Title: Mus musculus Trim8 (E3 ubiquitin-protein ligase TRIM8) [Q99PJ2]

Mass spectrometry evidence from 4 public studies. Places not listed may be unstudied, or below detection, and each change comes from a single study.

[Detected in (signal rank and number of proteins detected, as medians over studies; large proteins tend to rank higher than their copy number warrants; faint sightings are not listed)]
- Hepa 1-6 cells  no. 3700 of 7800 (1 study)

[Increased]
- tirapazamine-resistant subline (kept in 5 µM tirapazamine) vs parental line — mouse MH22a hepatoma cells — 1.3-fold (n=3)

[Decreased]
- 6-AN/Cys@ZIF-8 (24 h) vs untreated — mouse Hepa1-6 hepatoma cells — 1.6-fold (n=4)
- Tmed6 knockdown vs control — mouse MIN6 pancreatic beta-cells — 1.6-fold (n=4)

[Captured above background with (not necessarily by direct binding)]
- Homer1 intrabody-TurboID vs control TurboID — biotinylated proteins captured from hippocampal CA1 pyramidal neurons of mice — 3.7-fold (n=4)